Glycine max Glucose-6-phosphate isomerase (LOC100809452) [I1JGY5]

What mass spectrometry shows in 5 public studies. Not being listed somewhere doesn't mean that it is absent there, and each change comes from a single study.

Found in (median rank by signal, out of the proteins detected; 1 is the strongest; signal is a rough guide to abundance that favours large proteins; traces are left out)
* leaf; #930 of 1900 (3 studies, 590 to 1100)
* root; #2500 of 5500 (1 study)
* alternative protein food; #2700 of 4300 (1 study)